## LSC1, Succinate--CoA ligase [ADP-forming] subunit alpha, mitochondrial, Saccharomyces cerevisiae

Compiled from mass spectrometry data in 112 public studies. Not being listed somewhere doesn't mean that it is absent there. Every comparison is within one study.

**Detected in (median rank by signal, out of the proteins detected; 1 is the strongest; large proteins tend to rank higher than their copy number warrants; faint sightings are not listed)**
meiotic cells  no. 150 of 2600 (1 study)
colonies  no. 230 of 2500 (1 study)
cultured cells  no. 390 of 2800 (92 studies, middle half 280 to 500)
yeast bread (Triticum aestivum with Saccharomyces cerevisiae)  no. 680 of 1400 (1 study)

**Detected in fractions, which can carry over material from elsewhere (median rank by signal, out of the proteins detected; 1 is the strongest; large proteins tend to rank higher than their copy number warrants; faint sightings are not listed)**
cultured cells, mitochondria  no. 47 of 2600 (7 studies, 19 to 140)
cultured cells, 3,000 g pellet  no. 240 of 3900 (1 study)
cultured cells, 1,000 g pellet  no. 270 of 3900 (1 study)
cultured cells, nucleus  no. 330 of 3400 (2 studies, 310 to 340)
cultured cells, soluble fraction  no. 420 of 2700 (2 studies, 410 to 430)
cultured cells, 6,000 g pellet  no. 550 of 4000 (1 study)
cultured cells, insoluble fraction  no. 850 of 3300 (1 study)
cultured cells, vacuolar membrane  no. 770 of 2600 (1 study)

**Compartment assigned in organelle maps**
mitochondrion  yeast cells

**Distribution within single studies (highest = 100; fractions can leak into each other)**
fractions of cultured cells: whole 100, crude membranes 28, carbonate-washed membranes 17, ER membranes, Rtn1 immunoisolation 12
fractions of cultured cells: 100 kDa filter retentate 100, 50 kDa filter retentate 82, 30 kDa filter retentate 44
fractions of cultured cells: 3,000 g pellet 100, 1,000 g pellet 81, 6,000 g pellet 32

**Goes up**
tunicamycin (4 h) vs untreated — wild-type Saccharomyces cerevisiae cells grown in SCD medium — 1.7x (n=4)
Zeocin vs untreated, in wild-type cells — chromatin fraction of alpha-factor G1-arrested Saccharomyces cerevisiae cells — 1.3x (n=3)
Hsf1 depletion with Msn2/Msn4 deletion vs wild type, at 37 °C for 60 min — Saccharomyces cerevisiae cells — 1.5x (n=3)
42 °C for 30 min vs 25 °C, Hsf1-depleted Msn2/4-deleted cells — Saccharomyces cerevisiae anchor-away strain cells — 1.6x (n=3)
desiccated and rehydrated soluble fraction vs total lysate — clarified lysate of Saccharomyces cerevisiae BY4742 cells from log-phase culture — 2x (n=3)
2 ug/ml tunicamycin (3 h) vs untreated — whole-cell homogenate of Saccharomyces cerevisiae (strain SSY122) cells grown in SCD medium — 1.6x (n=3)
ethanol vs glucose as carbon source, wild type — Saccharomyces cerevisiae cells — 3.4x (n=4)

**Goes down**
12 °C vs 30 °C — Saccharomyces cerevisiae bioethanol strain Ethanol Red grown in anaerobic glucose-limited chemostats — 2x (n=3)
ups1Δ vs wild type — Saccharomyces cerevisiae cells grown in synthetic complete glucose medium — 2.5x (n=4)
0.45 mM H2O2 (15 min) vs untreated, monosome fraction — sucrose gradient fractions of formaldehyde-crosslinked cytoplasmic extracts from Saccharomyces cerevisiae BY4741 cells — 2.6x (n=4)
10 mM 3-AT (15 min) vs untreated, monosome fraction — sucrose gradient fractions of formaldehyde-crosslinked cytoplasmic extracts from Saccharomyces cerevisiae BY4741 cells — 2.9x (n=4)
2 h recovery vs YPE growth, wild type — Saccharomyces cerevisiae cells — 1.7x (n=3)

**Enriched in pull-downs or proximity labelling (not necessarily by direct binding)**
Mic60-PA pull-down vs untagged wild-type control — Protein A affinity purifications from Saccharomyces cerevisiae mitochondria — 3.3x (n=4)
Psd1-His vs untagged wild type — Psd1-His containing complexes from mitochondria of Saccharomyces cerevisiae — 4x (n=4)
intermembrane space APEX vs no APEX, wild type — streptavidin pull-downs of biotinylated proteins from isolated mitochondria of Saccharomyces cerevisiae — 10x (n=4)

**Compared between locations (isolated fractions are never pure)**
Elo3-isolated ER membranes vs whole cell lysate — Saccharomyces cerevisiae cells expressing Elo3 bait grown in SCD complete medium — 4.2x lower (n=3)
Rtn1-isolated ER membranes vs whole cell lysate — Saccharomyces cerevisiae cells expressing Rtn1 bait grown in SCD complete medium — 3.2x lower (n=3)